**BUD31 Protein BUD31 homolog, Bos taurus**

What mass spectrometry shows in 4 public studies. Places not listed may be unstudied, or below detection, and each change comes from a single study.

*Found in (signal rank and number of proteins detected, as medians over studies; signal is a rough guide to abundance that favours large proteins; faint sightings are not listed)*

- submandibular gland  rank 1900 of 3100 (1 study)
- anterior pituitary  rank 2500 of 3800 (1 study)
- granulosa cells  rank 2600 of 4100 (1 study)
- myoblasts  rank 2900 of 4800 (1 study)